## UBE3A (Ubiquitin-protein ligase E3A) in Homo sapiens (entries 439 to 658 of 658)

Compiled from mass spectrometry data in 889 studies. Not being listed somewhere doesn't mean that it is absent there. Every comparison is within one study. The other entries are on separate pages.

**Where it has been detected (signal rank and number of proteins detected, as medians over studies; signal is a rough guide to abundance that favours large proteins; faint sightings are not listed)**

SU.86.86 cells — #3300 of 7900 (1 study)
KYSE-270 cells — #3300 of 8300 (1 study)
breast — #3000 of 6600 (2 studies, 2400 to 3500)
EA.hy926 cells — #3300 of 7900 (2 studies, 3200 to 3400)
perirhinal cortex — #2600 of 4900 (1 study)
CHME3 cells — #2300 of 3800 (1 study)
HEK293T cells — #2900 of 6300 (30 studies, middle half 2300 to 3500)
bronchial epithelial cells (Homo sapiens with Severe acute respiratory syndrome coronavirus 2) — #2700 of 5400 (1 study)
entorhinal cortex — #2600 of 4800 (1 study)
brain organoids (Homo sapiens with Oropouche virus) — #2700 of 5200 (1 study)
SK-N-BE(2)-C cells — #2600 of 4700 (1 study)
HUVEC — #3200 of 7500 (4 studies, 2600 to 3600)
iPSC-derived cardiomyocyte differentiation culture — #2500 of 4400 (1 study)
jejunal enteroids — #3100 of 6700 (1 study)
SNU-387 cells — #3000 of 6300 (2 studies, 2400 to 3500)
monocyte-derived mature dendritic cells (Homo sapiens with Human alphaherpesvirus 1) — #2300 of 3900 (1 study)
cardiac microtissue — #2200 of 3300 (1 study)
SK-OV-3 cells — #2500 of 4400 (4 studies, 1800 to 3100)
HFF-1 cells — #3200 of 7200 (2 studies, 3100 to 3300)
SK-HEP-1 cells — #2300 of 3600 (1 study)
skull — #2700 of 5100 (1 study)
bronchial epithelial cells (Homo sapiens with Severe acute respiratory syndrome-related coronavirus) — #2800 of 5400 (1 study)
thymus — #2100 of 3100 (1 study)
skin fibroblasts — #2500 of 4400 (5 studies, 1500 to 5400)
bone marrow mesenchymal stromal cells — #2900 of 5800 (1 study)
U251 cells — #3100 of 6600 (2 studies, 2600 to 3600)
RPTEC/TERT1 cells — #2400 of 4000 (1 study)
liver metastasis — #3200 of 7000 (1 study)
KM12 cells — #2800 of 5500 (2 studies, 2700 to 3000)
dermal fibroblasts — #2900 of 5700 (8 studies, middle half 2200 to 3200)
bronchial epithelial cells — #2800 of 5500 (1 study)
temporal lobe — #2400 of 3800 (1 study)
T-REx-293 cells — #3200 of 7100 (2 studies, 2800 to 3600)
myoblasts — #2200 of 3400 (1 study)
HepAD38 cells — #2600 of 4400 (1 study)
HUVEC-CS cells — #3000 of 5900 (1 study)
SW480 and SW620 cells — #2300 of 3700 (1 study)
Calu-3 cells (Homo sapiens with Severe acute respiratory syndrome coronavirus 2) — #3300 of 7400 (3 studies, 3100 to 4200)
myoblasts (Homo sapiens with Zika virus) — #2200 of 3300 (1 study)
aortic endothelial cells — #3600 of 8600 (1 study)
blood neutrophils — #2800 of 5000 (1 study)
CD34+ bone marrow cells — #2500 of 4100 (1 study)
OMM2.5 cells — #2300 of 3400 (1 study)
articular chondrocytes — #3300 of 7200 (1 study)
parietal cortex — #2400 of 3700 (1 study)
gingival fibroblasts (Homo sapiens with Human alphaherpesvirus 1) — #2800 of 5200 (1 study)
cultured adipocytes — #3000 of 6000 (1 study)
A549-ACE2 cells (Homo sapiens with Severe acute respiratory syndrome coronavirus 2) — #3000 of 5700 (3 studies, 1100 to 3800)
esophagus — #3000 of 5900 (2 studies, 2800 to 3300)
A549-ACE2 cells — #3000 of 5700 (3 studies, 1200 to 3900)
THP-1 cells (Homo sapiens with Semliki Forest virus) — #2800 of 4900 (1 study)
143B cells — #2700 of 4500 (1 study)
pancreatic stellate cells — #2600 of 4200 (1 study)
HPAF-II cells — #2800 of 4900 (1 study)
brain endothelial cells — #3700 of 8500 (1 study)
MIA PaCa-2 cells — #3100 of 6100 (7 studies, 1500 to 3300)
epidermis of skin equivalent — #2400 of 3700 (1 study)
ABC-1 cells — #2300 of 3300 (1 study)
AGS cells — #2900 of 5300 (3 studies, 2600 to 3400)
umbilical vein endothelial cells — #3100 of 5900 (3 studies, 3100 to 3600)
C3A cells — #2400 of 3400 (1 study)
coronary artery smooth muscle cells — #2500 of 3700 (2 studies, 2100 to 2800)
ovarian tumor — #3500 of 7300 (3 studies, 1300 to 3700)
HMC3 cells — #3700 of 8100 (2 studies, 2900 to 4400)
HSMM-C3 cells — #2600 of 4100 (1 study)
intermediate monocytes — #2600 of 4100 (1 study)
HEK293T cells (Homo sapiens with Severe acute respiratory syndrome coronavirus 2) — #3000 of 5200 (1 study)
NCI-H2030 cells — #3100 of 5600 (2 studies, 3000 to 3200)
kidney organoids — #2600 of 3800 (2 studies, 2200 to 2900)
stem cell-derived islets — #2800 of 4700 (1 study)
liver endothelial cells — #3800 of 8400 (1 study)
low-grade serous ovarian carcinoma cell lines — #3100 of 5500 (1 study)
cardiac endothelial cells — #3800 of 8400 (1 study)
SiHa cells (Homo sapiens with Human papillomavirus type 16) — #2600 of 3900 (1 study)
kidney — #3100 of 5400 (2 studies, 2800 to 3400)
skin tumor — #3400 of 6500 (1 study)
neuroblastoma cells — #2600 of 3800 (1 study)
monocyte-derived mature dendritic cells — #2600 of 3900 (1 study)
A1847 cells — #2800 of 4400 (1 study)
OV231 cells — #3600 of 7200 (1 study)
lung endothelial cells — #3900 of 8500 (1 study)
monocyte-derived mature dendritic cells (Homo sapiens with Human alphaherpesvirus 2) — #2600 of 3900 (1 study)
hepatocytes — #2900 of 4700 (2 studies, 2700 to 3100)
Kasumi-1 cells — #3000 of 5000 (2 studies, 2800 to 3200)
blood outgrowth endothelial cells — #3900 of 8300 (1 study)
kidney endothelial cells — #3900 of 8500 (1 study)
liver sinusoidal endothelial cells — #3500 of 6800 (1 study)
patient-derived glioblastoma cells — #2700 of 4100 (1 study)
AC16 cells — #3500 of 6500 (2 studies, 2900 to 4100)
LM3 cells — #3100 of 5300 (1 study)
AML blasts — #3300 of 5800 (2 studies, 2900 to 3700)
bronchoalveolar lavage fluid — #3000 of 4600 (1 study)
colon — #2900 of 4400 (3 studies, 2400 to 3800)
synovial fibroblasts — #3400 of 6000 (1 study)
induced hepatocytes — #3400 of 5900 (1 study)
thyroid gland — #2800 of 4000 (1 study)
pelvis — #3300 of 5400 (1 study)
PEO1 cells — #3500 of 6300 (1 study)
carotid atherosclerotic plaque — #3000 of 4400 (1 study)
jejunal enterocytes — #3500 of 6200 (1 study)
iPSC-derived cardioids — #3000 of 4600 (1 study)
limbal epithelial stem cells — #2800 of 4100 (1 study)
germinal vesicle oocytes — #3500 of 6000 (1 study)
tonsil — #3200 of 5000 (1 study)
jejunal mucosa — #3600 of 6400 (1 study)
nasal epithelium ALI culture (Homo sapiens with Severe acute respiratory syndrome coronavirus 2) — #2900 of 4300 (1 study)
nasal epithelium ALI culture — #3000 of 4300 (1 study)
Calu-3 cells — #3900 of 7400 (2 studies, 3600 to 4200)
JHOC-5 cells — #3700 of 6900 (2 studies, 3600 to 3900)
vertebra — #3400 of 5700 (1 study)
EGI-1 cells — #3400 of 5800 (1 study)
bladder cancer cell lines — #3200 of 4900 (1 study)
hepatic stellate cells — #3600 of 6400 (1 study)
pancreatic stroma — #3300 of 5300 (1 study)
endothelial cells — #3000 of 4300 (1 study)
NIH:OVCAR-3 cells — #3200 of 4900 (1 study)
exocrine pancreas parenchyma — #3500 of 5900 (1 study)
endothelial colony forming cells — #4200 of 8300 (1 study)
blastocyst — #3500 of 5800 (1 study)
RCC4 cells — #3700 of 6300 (1 study)
ES-2 cells — #3300 of 4800 (1 study)
exocrine pancreas — #3900 of 6700 (1 study)
myotubes — #3300 of 4800 (1 study)
2-cell embryo — #3700 of 6100 (1 study)
IGROV1 cells — #3400 of 5200 (1 study)
kidney tubules — #3400 of 5000 (1 study)
UM-UC-3 cells — #3500 of 5200 (1 study)
DKFZ-BT66 cells — #3700 of 5700 (1 study)
HFF-1 cells (Homo sapiens with Human betaherpesvirus 5) — #3500 of 5100 (1 study)
valve interstitial cells — #4300 of 7600 (1 study)
NCI-H23 cells — #3800 of 6100 (2 studies, 2400 to 5300)
N/TERT-1 keratinocytes — #4100 of 6900 (1 study)
thoracic aorta — #4200 of 6800 (1 study)
QBI-293 cells — #4300 of 7000 (1 study)
head and neck squamous cell carcinoma tumor — #5000 of 9200 (1 study)
hESC-derived organoids — #4500 of 7200 (1 study)
NCI-H660 cells — #5800 of 9500 (1 study)

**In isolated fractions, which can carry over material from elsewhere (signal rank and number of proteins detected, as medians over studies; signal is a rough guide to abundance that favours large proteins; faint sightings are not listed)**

Huh7 cells, cytoplasm — #480 of 5700 (1 study)
RT4 cells, amyloid fraction — #310 of 1300 (1 study)
K562 cells, NP-40-soluble fraction — #650 of 5400 (1 study)
fibroblasts, cytosol (Homo sapiens with Murine respirovirus) — #1100 of 5900 (1 study)
fibroblasts, cytosol — #1200 of 6100 (1 study)
Jurkat cells, extracellular vesicles — #1200 of 4600 (1 study)
PC-3 cells, extracellular vesicles — #1100 of 3600 (1 study)
LNCaP cells, extracellular vesicles — #1100 of 3800 (1 study)
HBEC34-KT cells, culture medium — #1400 of 5000 (1 study)
metastatic melanoma tissue, extracellular vesicles — #1700 of 6000 (1 study)

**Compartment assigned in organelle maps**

proteasome — U2OS cells, Flp-In 293 cells, HEK293 cells, CFBE41o- cells
cytosol, including cytoskeleton — HCC827 cells, MCF7 cells

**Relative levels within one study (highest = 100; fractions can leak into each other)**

RS4;11 cells 100, MM6 cells 97, SET-2 cells 97, UT-7 cells 95, down to Kasumi-1 cells 28
A375 cells 100, G-361 cells 91, SK-MEL-1 cells 87, SH-4 cells 69, down to SK-MEL-3 cells 47
Jurkat cells 100, SK-N-AS cells 71, CAL-33 cells 64, HEK293T cells 41
HuH-1 cells 100, PLC/PRF/5 cells 94, HepG2 cells 77, PH5CH hepatocytes 68, down to Huh7 cells 39
Jurkat cells 100, LPS141 cells 75, K562 cells 66, SK-MEL-2 cells 62, down to NCI-H2030 cells 38
Panc 10.05 cells 100, PANC-1 cells 94, HPAC cells 90, SW1990 cells 81, down to MIA PaCa-2 cells 42
Jurkat cells 100, K562 cells 56, LNCaP cells 52, RKO cells 50, down to A549 cells 15
HuH-1 cells 100, PLC/PRF/5 cells 93, HepG2 cells 76, PH5CM-LTb1 cells 69, down to Huh7 cells 39
fractions of neural stem cells: cytosol 100, whole 82, nucleus 23

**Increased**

human HEK293T cells | cysteine-free medium vs complete medium (24 h) | 1.5x (n=4)
H9 human embryonic stem cells differentiating into induced neurons by NGN2 induction | day 6 vs day 0 of neuronal differentiation | 1.3x (n=2)
H9 human embryonic stem cells differentiating into induced neurons by NGN2 induction | day 8 vs day 0 of neuronal differentiation | 1.5x (n=2)
H9 human embryonic stem cells differentiating into induced neurons by NGN2 induction | day 10 vs day 0 of neuronal differentiation | 1.5x (n=2)
H9 human embryonic stem cells differentiating into induced neurons by NGN2 induction | day 12 vs day 0 of neuronal differentiation | 1.7x (n=2)
human iPSC-derived NGN2-induced glial-free excitatory neurons (igNeurons) differentiated from iPSCs | 9 days of differentiation vs undifferentiated iPSCs | 1.6x (n=3)
human iPSC-derived cells carrying doxycycline-inducible NGN2, cultured feeder-free | day 7 of neuronal induction vs undifferentiated iPSCs | 1.6x (n=3)
human induced pluripotent stem cells 201B7 vs human dermal fibroblasts HDF1388 in culture | iPSC 201B7 vs parental dermal fibroblasts | 2.5x (n=3)
human KOLF2.1J iPSCs differentiated into neurons in culture | day 10 of neuronal differentiation vs undifferentiated iPSCs | 1.8x (n=5)
human KOLF2.1J iPSCs differentiated into neurons in culture | day 14 of neuronal differentiation vs undifferentiated iPSCs | 1.8x (n=5)
human KOLF2.1J iPSCs differentiated into neurons in culture | day 21 of neuronal differentiation vs undifferentiated iPSCs | 1.6x (n=5)
human LM3 hepatocellular carcinoma cells | MALAT1 knockdown vs negative control | 1.6x (n=3)
human LUHMES cells differentiated towards neurons in culture | day 15 of differentiation vs day 0, wild type | 1.6x (n=3)
human PANC-1 pancreatic cancer cells | P3H1 siRNA vs control siRNA | 1.8x (n=3)
human SH-SY5Y neuroblastoma cells | differentiated vs undifferentiated, wild type | 1.6x (n=3)

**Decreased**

human bone marrow reticulocytes vs human circulating reticulocytes isolated from peripheral blood | bone marrow (immature) reticulocytes vs circulating reticulocytes | quantified only in circulating reticulocytes (n=4)
cultured human cells | covalent PIN1 inhibitor CL41 vs DMSO | 1.4x (n=2)
human neocortex-derived neuroepithelial stem cell cultures | 60 days of differentiation vs undifferentiated stem cells | 2x (n=3)
human neocortex-derived neuroepithelial stem cell cultures | 90 days of differentiation vs undifferentiated stem cells | 1.8x (n=3)
human neocortex-derived neuroepithelial stem cell cultures | 120 days of differentiation vs undifferentiated stem cells | 1.9x (n=2)
human HCT116 colorectal cancer cells | CSC-enriched spheroids in serum-free 3D culture vs adherent parental cells in serum-containing medium | 1.8x (n=3)
human HMC3 microglial cells | narciclasine (24 h) vs DMSO | 1.7x (n=3)
human HMC3 microglial cells | Torin2 (24 h) vs DMSO | 1.6x (n=3)
human HT-1080 cells | PSTK knockout vs wild type, both treated with BSO | 3.3x (n=5)
human HT-1080 cells | BSO vs untreated, in PSTK knockout cells | 3.3x (n=5)
human iPSC-derived (KOLF2.1J) neurons differentiated for 21 days | HSV-1 (MOI 1, 5 days) vs mock infection | 1.5x (n=3)
human Ff-I01 iPSCs differentiated into hepatocyte-like cells in 2D culture | day 7 of differentiation vs day 0 iPSCs | 1.8x (n=3)
human Ff-I01 iPSCs differentiated into hepatocyte-like cells in 2D culture | day 9 of differentiation vs day 0 iPSCs | 1.7x (n=3)
human Ff-I01 iPSCs differentiated into hepatocyte-like cells in 2D culture | day 11 of differentiation vs day 0 iPSCs | 1.6x (n=3)
human Ff-I01 iPSCs differentiated into hepatocyte-like cells in 2D culture | day 13 of differentiation vs day 0 iPSCs | 1.5x (n=3); this study has 2 more such comparisons
human MDA-MB-231 breast cancer cells | palbociclib (7 days) vs DMSO, in serum-containing medium | 1.4x (n=2)
human PC3 prostate cancer cells vs human RWPE-1 benign prostate epithelial cells | PC3 prostate cancer cells vs benign RWPE-1 cells, both in MEM | 1.5x (n=3)
human ReNcell neural stem cells differentiated into neurons | day 18 vs day 0 of neuronal induction, 3D culture | 1.4x (n=2)
culture supernatant of human THP-1 cells | TNF plus cycloheximide (4 h) vs before treatment | 2.5x (n=4)
culture supernatant of human THP-1 cells | TNF plus cycloheximide (24 h) vs before treatment | 2.7x (n=4)
human WaGa Merkel cell carcinoma cells | TA shRNA knockdown vs no knockdown, both with doxycycline for 9 days | 1.9x (n=3)

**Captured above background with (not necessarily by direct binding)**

streptavidin pull-downs from human HCT116 cells | RPN11-tag pull-down vs untagged wild-type control, both crosslinked | 45x (n=2)
streptavidin pull-downs from human HCT116 cells | RPN11-biotin pull-down vs untagged wild-type control, not crosslinked | 20x (n=2)
streptavidin pull-downs from human HCT116 cells | RPN1-biotin pull-down vs untagged wild-type control, not cross-linked | 2.8x (n=2)
BirA*-FLAG bait BioID streptavidin pull-downs from human Flp-In T-REx 293 cells | Kir2.1 Δ314-315 mutant BioID vs transmembrane control BioID | quantified only in Kir2.1 mutant (n=3)
anti-V5 pull-downs from native lysates of human HEK293 cells transfected with EGFP or FIH-V5 | FIH-V5 pull-down vs EGFP control, native lysis | quantified only in FIH-V5 bait (n=4)
streptavidin pull-downs from human HEK293T cells transiently expressing BirA* fusion proteins | HDAC1-BirA* pull-down vs BirA*-NLS | 2.3x (n=3)
Strep-Tactin pull-downs from human HEK293T cell lysate | ubiquitin pull-down vs empty beads | quantified only in ubiquitin (n=3)
Strep-Tactin pull-downs from human HEK293T whole cell extract | Strep-tagged ubiquitin pull-down vs empty beads | quantified only in Ub wild type (n=3)
Virotrap particle anti-FLAG pull-downs from human HEK293T cells | ZFAND1 N-terminal proteoform pull-down vs eDHFR control | quantified only in ZFAND1 proteoform (n=3)
streptavidin pull-downs from patient-derived glioblastoma culture U3017MG | surface-biotinylated capture vs control capture, hypoxia | 6.3x (n=3)
affinity enrichments from human SH-SY5Y cell extracts | ubiquitin bait vs empty beads | quantified only in Ub (n=3)
affinity enrichments from human SH-SY5Y cell extracts | non-hydrolyzable pS65-ubiquitin bait vs empty beads | quantified only in nh-pUb (n=3)
streptavidin pull-downs from human SH-SY5Y cells stably expressing myc-APEX2-CCNF | APEX2-CCNF biotinylation with biotin-phenol vs without biotin-phenol | quantified only in with biotin-phenol (n=3)

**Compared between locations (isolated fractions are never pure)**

Homo sapiens CD4+ T cells | nucleus vs cytosol, resting cells | 3.4x lower (n=3)
Homo sapiens CD4+ T cells | membrane/organelle fraction vs cytosol, resting cells | 1.8x lower (n=3)
human neural stem cells | nucleus vs whole cell input | 3.2x lower (n=4)
human neural stem cells | nucleus vs cytosol | 4.1x lower (n=4)

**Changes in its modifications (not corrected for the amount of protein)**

K824 ubiquitination (GlyGly-Lys) (Q05086): human A549-ACE2 cells | SARS-CoV-2 infection (24 h) vs mock | 1.6x higher (n=4)
K864 ubiquitylation (GlyGly on lysine) (Q05086): left atrial appendage tissue of patients undergoing cardiac valve surgery | atrial fibrillation vs sinus rhythm | 1.9x lower (n=3)
S11 phosphorylation (Q05086): human PANC-1 pancreatic carcinoma cells | vvDD-IL2 vaccinia virus infection vs mock | 2.1x higher (n=4)
S218 phosphorylation (Q05086): human NCI-H358 lung cancer cells | MRTX1257 (72 h) vs DMSO | 1.7x lower (n=4)
S218 phosphorylation (Q05086): human foreskin fibroblast HFF-1 cells | monkeypox virus infection (24 h) vs mock | quantified only in MPXV 24 h (n=5)
S218 phosphorylation (Q05086): human OVCAR5 ovarian cancer cells | cisplatin for 24 h vs untreated, V5 control cells | 2.5x higher (n=4)
S218 phosphorylation (Q05086): human OVCAR5 ovarian cancer cells | cisplatin for 24 h vs untreated, V5-CT45 cells | quantified only in CT45 cisplatin 24h (n=4)
S218 phosphorylation (Q05086): human PANC-1 pancreatic carcinoma cells | vvDD-IL2 vaccinia virus infection vs mock | 1.5x higher (n=4)
S218 phosphorylation (Q05086): human U2OS osteosarcoma cells | ionizing irradiation vs untreated, urea lysis | 4.6x higher (n=3)